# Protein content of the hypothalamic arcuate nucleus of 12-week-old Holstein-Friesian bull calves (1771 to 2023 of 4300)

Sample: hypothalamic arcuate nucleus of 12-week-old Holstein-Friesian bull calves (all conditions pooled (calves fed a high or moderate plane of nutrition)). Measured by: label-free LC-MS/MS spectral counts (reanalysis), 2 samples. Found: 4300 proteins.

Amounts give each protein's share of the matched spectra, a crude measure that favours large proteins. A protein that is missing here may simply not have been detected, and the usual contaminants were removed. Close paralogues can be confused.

• NRBP1 (Nuclear receptor-binding protein) | 150 ppm
• TPD52L2 (TPD52 like 2) | 150 ppm
• DYNLRB1 (Dynein light chain roadblock-type 1) | 150 ppm
• KGD4 (Alpha-ketoglutarate dehydrogenase component 4) | 150 ppm
• FKBP8 (peptidylprolyl isomerase) | 150 ppm
• TIPRL (TIP41-like protein) | 150 ppm
• HTATSF1 (17S U2 SnRNP complex component HTATSF1) | 150 ppm
• SYNPO2 (Synaptopodin-2) | 150 ppm
• ARL6IP5 (PRA1 family protein 3) | 150 ppm
• MRI1 (Methylthioribose-1-phosphate isomerase) | 150 ppm
• LHB (Lutropin subunit beta) | 150 ppm
• USP4 (Ubiquitin carboxyl-terminal hydrolase 4) | 150 ppm
• MAPK3 (Mitogen-activated protein kinase) | 150 ppm
• RBM26 (RNA-binding protein 26) | 150 ppm
• NRXN2 (Neurexin-2) | 150 ppm
• BCAT1 (Branched-chain-amino-acid aminotransferase) | 150 ppm
• TCEB2 (Elongin-B) | 150 ppm
• SCAMP1 (Secretory carrier-associated membrane protein) | 150 ppm
• SV2B (Synaptic vesicle glycoprotein 2B) | 150 ppm
• PSMA2 (Proteasome subunit alpha type-2) | 150 ppm
• RPL13A (Large ribosomal subunit protein uL13) | 150 ppm
• SRP54 (Signal recognition particle subunit SRP54) | 150 ppm
• TNS3 (Tensin 3) | 150 ppm
• PNPLA6 (Patatin like phospholipase domain containing 6) | 150 ppm
• PSD3 (Pleckstrin and Sec7 domain containing 3) | 150 ppm
• TUBA4A (Tubulin alpha-4A chain) | 150 ppm
• TBCE (Tubulin-specific chaperone E) | 150 ppm
• RPTOR (Regulatory associated protein of MTOR complex 1) | 150 ppm
• CLPB (Mitochondrial disaggregase) | 150 ppm
• GRIA2 (Glutamate receptor) | 150 ppm
• FRAS1 (Fraser extracellular matrix complex subunit 1) | 150 ppm
• PRKCE (Protein kinase C epsilon type) | 150 ppm
• LAMA1 (Basement membrane-specific heparan sulfate proteoglycan core protein) | 140 ppm
• EPS8 (Epidermal growth factor receptor kinase substrate 8) | 140 ppm
• SLC4A1 (Anion exchange protein) | 140 ppm
• NUP153 (Nuclear pore complex protein Nup153) | 140 ppm
• SMARCA2 (SWI/SNF related, matrix associated, actin dependent regulator of chromatin, subfamily a, member 2) | 140 ppm
• LOC509283 (E3 ubiquitin-protein ligase RNF213) | 140 ppm
• EIF1 (Eukaryotic translation initiation factor 1) | 140 ppm
• NHLRC2 (NHL repeat-containing protein 2) | 140 ppm
• VPS45 (Vacuolar protein sorting-associated protein 45) | 140 ppm
• PTK2 (Focal adhesion kinase 1) | 140 ppm
• RAB21 (Ras-related protein Rab-21) | 140 ppm
• DKK3 (Dickkopf-related protein 3) | 140 ppm
• SEC63 (Translocation protein SEC63 homolog) | 140 ppm
• RPS11 (Small ribosomal subunit protein uS17) | 140 ppm
• RPL28 (Large ribosomal subunit protein eL28) | 140 ppm
• ELAPOR1 (Endosome-lysosome associated apoptosis and autophagy regulator 1) | 140 ppm
• TBC1D15 (TBC1 domain family member 15) | 140 ppm
• SLC7A14 (Solute carrier family 7 member 14) | 140 ppm
• SNCA (Alpha-synuclein) | 140 ppm
• MPST (Sulfurtransferase) | 140 ppm
• FOCAD (Focadhesin) | 140 ppm
• ACSF2 (Medium-chain acyl-CoA ligase ACSF2, mitochondrial) | 140 ppm
• M6PR (Cation-dependent mannose-6-phosphate receptor) | 140 ppm
• ASAH1 (Acid ceramidase) | 140 ppm
• RAB9A (small monomeric GTPase) | 140 ppm
• FNTA (Protein farnesyltransferase/geranylgeranyltransferase type-1 subunit alpha) | 140 ppm
• PTER (N-acetyltaurine hydrolase) | 140 ppm
• HNRNPUL1 (Heteroous nuclear ribonucleoprotein U like 1) | 140 ppm
• ASPA (Aspartoacylase) | 140 ppm
• AP2S1 (AP-2 complex subunit sigma) | 140 ppm
• POLR2B (DNA-directed RNA polymerase II subunit RPB2) | 140 ppm
• GFM1 (Elongation factor G, mitochondrial) | 140 ppm
• COCH (Cochlin) | 140 ppm
• Ociad1 (OCIA domain-containing protein 1) | 140 ppm
• GORASP2 (Golgi reassembly stacking protein 2) | 140 ppm
• SPCS2 (Signal peptidase complex subunit 2) | 140 ppm
• FXR1 (RNA-binding protein FXR1) | 140 ppm
• PBDC1 (Polysaccharide biosynthesis domain containing 1) | 140 ppm
• APOD (Apolipoprotein D) | 140 ppm
• TIMM13 (Mitochondrial import inner membrane translocase subunit) | 140 ppm
• FKBP15 (peptidylprolyl isomerase) | 140 ppm
• AIF1 (Allograft inflammatory factor 1) | 140 ppm
• ARPC3 (Actin-related protein 2/3 complex subunit 3) | 140 ppm
• MPI (Mannose-6-phosphate isomerase) | 140 ppm
• CNPY4 (Protein canopy homolog 4) | 140 ppm
• SLC25A1 (Tricarboxylate transport protein, mitochondrial) | 140 ppm
• SNX9 (Sorting nexin) | 140 ppm
• MTX2 (Metaxin-2) | 140 ppm
• ZNF326 (DBIRD complex subunit ZNF326) | 140 ppm
• HM13 (Histocompatibility minor 13) | 140 ppm
• UNC119B (Unc-119 lipid binding chaperone B) | 140 ppm
• RP2 (Protein XRP2) | 140 ppm
• CETN2 (Centrin-2) | 140 ppm
• TXN (Thioredoxin) | 140 ppm
• SGSM1 (Small G protein signaling modulator 1) | 140 ppm
• CMTR1 (Cap-specific mRNA (nucleoside-2'-O-)-methyltransferase 1) | 140 ppm
• TIMM21 (Mitochondrial import inner membrane translocase subunit Tim21) | 140 ppm
• ERO1A (ERO1-like protein alpha) | 140 ppm
• MGST3 (Glutathione S-transferase 3, mitochondrial) | 140 ppm
• UBE3A (Ubiquitin-protein ligase E3A) | 140 ppm
• PPP2R5E (Serine/threonine-protein phosphatase 2A 56 kDa regulatory subunit epsilon isoform) | 140 ppm
• VPS35L (VPS35 endosomal protein-sorting factor-like) | 140 ppm
• PSMB4 (Proteasome subunit beta type-4) | 140 ppm
• NACA (Nascent polypeptide-associated complex subunit alpha) | 140 ppm
• CLPP (ATP-dependent Clp protease proteolytic subunit, mitochondrial) | 140 ppm
• H1-10 (H1.10 linker histone) | 140 ppm
• CBR1 (Carbonyl reductase [NADPH] 1) | 140 ppm
• SHMT2 (Serine hydroxymethyltransferase, mitochondrial) | 140 ppm
• CHCHD6 (MICOS complex subunit MIC25) | 140 ppm
• CNRIP1 (CB1 cannabinoid receptor-interacting protein 1) | 140 ppm
• IPO7 (Importin 7) | 140 ppm
• GPD1L (Glycerol-3-phosphate dehydrogenase) | 140 ppm
• PACSIN3 (Protein kinase C and casein kinase substrate in neurons 3) | 140 ppm
• RPL10 (Large ribosomal subunit protein uL16) | 140 ppm
• RBM14 (RNA-binding protein 14) | 140 ppm
• NDUFB7 (NADH dehydrogenase [ubiquinone] 1 beta subcomplex subunit 7) | 140 ppm
• ZW10 (Centromere/kinetochore protein zw10 homolog) | 140 ppm
• PAFAH1B2P68402 (Platelet-activating factor acetylhydrolase IB subunit alpha2) | 140 ppm
• CBX3 (CBX3 protein) | 140 ppm
• NME3 (Nucleoside diphosphate kinase) | 140 ppm
• CARM1 (Histone-arginine methyltransferase CARM1) | 140 ppm
• ARHGEF2 (Rho guanine nucleotide exchange factor 2) | 140 ppm
• ANK1 (Ankyrin-1) | 140 ppm
• CSK (Tyrosine-protein kinase CSK) | 140 ppm
• CAMK2A (calcium/calmodulin-dependent protein kinase) | 140 ppm
• SEPTIN10 (Septin-10) | 140 ppm
• DNAJB4 (DnaJ homolog subfamily B member 4) | 140 ppm
• RASA4B (Ras GTPase-activating protein 4B) | 140 ppm
• PPAT (Amidophosphoribosyltransferase) | 140 ppm
• TTR (Transthyretin) | 140 ppm
• TSC2 (Tuberin) | 140 ppm
• CSTB (Cystatin-B) | 140 ppm
• SLC2A3 (Solute carrier family 2, facilitated glucose transporter member 3) | 140 ppm
• CPPED1 (Serine/threonine-protein phosphatase CPPED1) | 140 ppm
• CD44 (CD44 antigen) | 140 ppm
• PGP (Glycerol-3-phosphate phosphatase) | 140 ppm
• SNU13 (NHP2-like protein 1) | 140 ppm
• DYNLL1 (Dynein light chain 1, cytoplasmic) | 140 ppm
• UQCRQ (Cytochrome b-c1 complex subunit 8) | 140 ppm
• TBC1D24 (TBC1 domain family member 24) | 140 ppm
• GK (Glycerol kinase) | 140 ppm
• DDX42 (RNA helicase) | 140 ppm
• MAN2C1 (alpha-mannosidase) | 140 ppm
• PREPL (Prolyl endopeptidase) | 140 ppm
• TPMT (Thiopurine S-methyltransferase) | 140 ppm
• B4GAT1 (Beta-1,4-glucuronyltransferase 1) | 140 ppm
• DDX23 (Probable ATP-dependent RNA helicase DDX23) | 140 ppm
• DNAJB2 (DnaJ heat shock protein family (Hsp40) member B2) | 140 ppm
• CAMSAP2 (Calmodulin regulated spectrin associated protein family member 2) | 140 ppm
• PLCXD3 (PI-PLC X domain-containing protein 3) | 140 ppm
• ILKAP (Integrin-linked kinase-associated serine/threonine phosphatase 2C) | 140 ppm
• PMPCA (Mitochondrial-processing peptidase subunit alpha) | 140 ppm
• OCRL (phosphoinositide 5-phosphatase) | 140 ppm
• PREB (Prolactin regulatory element-binding protein) | 140 ppm
• EIF5B (Eukaryotic translation initiation factor 5B) | 140 ppm
• EXOG (Nuclease EXOG, mitochondrial) | 140 ppm
• PCDH1 (Protocadherin 1) | 140 ppm
• PDCD5 (Programmed cell death protein 5) | 140 ppm
• KPNA3 (Importin subunit alpha) | 140 ppm
• SRPK2 (non-specific serine/threonine protein kinase) | 140 ppm
• GSK3B (Glycogen synthase kinase-3 beta) | 140 ppm
• SEPTIN6 (Septin-6) | 140 ppm
• NUP214 (Nuclear pore complex protein Nup214) | 140 ppm
• PON2 (Serum paraoxonase/arylesterase 2) | 140 ppm
• PFDN1 (Prefoldin subunit 1) | 140 ppm
• ADPRS (ADP-ribosylhydrolase ARH3) | 140 ppm
• PTPRC (Receptor-type tyrosine-protein phosphatase C) | 140 ppm
• HCLS1 (Hematopoietic lineage cell-specific protein) | 140 ppm
• ACAT2 (Acetyl-CoA acetyltransferase 2) | 140 ppm
• GGT7 (Glutathione hydrolase 7) | 140 ppm
• MAGED2 (MAGE family member D2) | 140 ppm
• DDX21 (Nucleolar RNA helicase 2) | 140 ppm
• DYNC2H1 (Cytoplasmic dynein 2 heavy chain 1) | 140 ppm
• ABCB8 (Mitochondrial potassium channel ATP-binding subunit) | 140 ppm
• CISD1 (CDGSH iron-sulfur domain-containing protein 1) | 140 ppm
• NDUFA12 (NADH dehydrogenase [ubiquinone] 1 alpha subcomplex subunit 12) | 140 ppm
• GMPS (GMP synthase [glutamine-hydrolyzing]) | 140 ppm
• PSMD4 (26S proteasome non-ATPase regulatory subunit 4) | 140 ppm
• RPL7 (Large ribosomal subunit protein uL30) | 140 ppm
• ACSF3 (Malonate--CoA ligase ACSF3, mitochondrial) | 140 ppm
• SEC24D (SEC24 homolog D, COPII coat complex component) | 140 ppm
• RPS16 (Small ribosomal subunit protein uS9) | 140 ppm
• CD81 (CD81 antigen) | 140 ppm
• TPD52 (Tumor protein D52) | 140 ppm
• GNPDA2 (Glucosamine-6-phosphate deaminase 2) | 140 ppm
• ADGRL2 (Adhesion G protein-coupled receptor L2) | 140 ppm
• EIF2B3 (Translation initiation factor eIF2B subunit gamma) | 140 ppm
• LZIC (Protein LZIC) | 140 ppm
• ME3 (Malic enzyme) | 140 ppm
• NDUFS5 (NADH dehydrogenase [ubiquinone] iron-sulfur protein 5) | 140 ppm
• WASHC5 (WASH complex subunit 5) | 140 ppm
• RAP2C (Ras-related protein Rap-2c) | 140 ppm
• CDK5RAP3 (CDK5 regulatory subunit associated protein 3) | 140 ppm
• DLG2 (Discs large MAGUK scaffold protein 2) | 140 ppm
• PRKRA (Interferon-inducible double-stranded RNA-dependent protein kinase activator A) | 140 ppm
• NAA15 (N-alpha-acetyltransferase 15, NatA auxiliary subunit) | 140 ppm
• FSD1L (Fibronectin type III and SPRY domain containing 1 like) | 140 ppm
• THBS1 (Thrombospondin-1) | 130 ppm
• SLC27A6 (long-chain-fatty-acid--CoA ligase) | 130 ppm
• HINT1 (Adenosine 5'-monophosphoramidase HINT1) | 130 ppm
• ABHD10 (Palmitoyl-protein thioesterase ABHD10, mitochondrial) | 130 ppm
• VPS26B (VPS26, retromer complex component B) | 130 ppm
• STAM (Signal transducing adaptor molecule) | 130 ppm
• UBFD1 (Ubiquitin domain-containing protein UBFD1) | 130 ppm
• MGC139150 (MGC139150 protein) | 130 ppm
• RBM12 (RNA-binding protein 12) | 130 ppm
• PTGES2 (Prostaglandin E synthase 2) | 130 ppm
• GALNT2 (Polypeptide N-acetylgalactosaminyltransferase) | 130 ppm
• G5E513 (Ig mu chain C region) | 130 ppm
• SVIL (Supervillin) | 130 ppm
• GFUS (GDP-L-fucose synthase) | 130 ppm
• TCERG1 (Transcription elongation regulator 1) | 130 ppm
• PEPD (Xaa-Pro dipeptidase) | 130 ppm
• SORD (Sorbitol dehydrogenase) | 130 ppm
• LRG1 (Leucine rich alpha-2-glycoprotein 1) | 130 ppm
• IDE (Insulin-degrading enzyme) | 130 ppm
• SMU1 (WD40 repeat-containing protein SMU1) | 130 ppm
• HNRNPLL (Heteroous nuclear ribonucleoprotein L like) | 130 ppm
• DCTN3 (Dynactin subunit 3) | 130 ppm
• APLP2 (Amyloid beta precursor like protein 2) | 130 ppm
• CGN (Cingulin) | 130 ppm
• P02081 (Hemoglobin fetal subunit beta) | 130 ppm
• STX1A (Syntaxin-1A) | 130 ppm
• TAOK1 (non-specific serine/threonine protein kinase) | 130 ppm
• IRGQ (Immunity related GTPase Q) | 130 ppm
• DKC1 (H/ACA ribonucleoprotein complex subunit DKC1) | 130 ppm
• KLC3 (Kinesin light chain 3) | 130 ppm
• TAX1BP1 (Tax1-binding protein 1 homolog) | 130 ppm
• RAB39B (Ras-related protein Rab-39B) | 130 ppm
• SNTB2 (Beta-2-syntrophin) | 130 ppm
• TIMM10 (Mitochondrial import inner membrane translocase subunit Tim10) | 130 ppm
• PPIL1 (Peptidyl-prolyl cis-trans isomerase-like 1) | 130 ppm
• PDGFRB (Platelet-derived growth factor receptor beta) | 130 ppm
• ARHGAP18 (Rho GTPase-activating protein 18) | 130 ppm
• ZC3HAV1 (Zinc finger CCCH-type containing, antiviral 1) | 130 ppm
• DYSF (Dysferlin) | 130 ppm
• RNF114 (E3 ubiquitin-protein ligase RNF114) | 130 ppm
• SET (SET nuclear proto-onco) | 130 ppm
• TPRG1L (Tumor protein p63-regulated gene 1-like protein) | 130 ppm
• AGFG1 (Arf-GAP domain and FG repeat-containing protein 1) | 130 ppm
• ATP1B2 (Sodium/potassium-transporting ATPase subunit beta-2) | 130 ppm
• CAVIN2 (SDPR protein) | 130 ppm
• PYCR2 (Pyrroline-5-carboxylate reductase 2) | 130 ppm
• PFDN6 (Prefoldin subunit 6) | 130 ppm
• RRAGC (Ras-related GTP-binding protein) | 130 ppm
• ETF1 (Eukaryotic peptide chain release factor subunit 1) | 130 ppm
• TIAL1 (Nucleolysin TIAR) | 130 ppm
• HDAC2 (Histone deacetylase 2) | 130 ppm
• RTN4IP1 (NAD(P)H oxidoreductase RTN4IP1, mitochondrial) | 130 ppm
• HDGFL2 (Hepatoma-derived growth factor-related protein 2) | 130 ppm
• UBA7 (Ubiquitin like modifier activating enzyme 7) | 130 ppm
• EPCAM (Epithelial cell adhesion molecule) | 130 ppm
• RPS9 (Small ribosomal subunit protein uS4) | 130 ppm
• SNAP23 (Synaptosomal-associated protein) | 130 ppm
• CHID1 (Chitinase domain-containing protein 1) | 130 ppm
• UBXN6 (UBX domain-containing protein 6) | 130 ppm
• CYB561 (Transmembrane ascorbate-dependent reductase CYB561) | 130 ppm
• RPS24 (Small ribosomal subunit protein eS24) | 130 ppm
• ANP32B (Acidic leucine-rich nuclear phosphoprotein 32 family member B) | 130 ppm
• RCC1 (Regulator of chromosome condensation) | 130 ppm
• PMM2 (Phosphomannomutase 2) | 130 ppm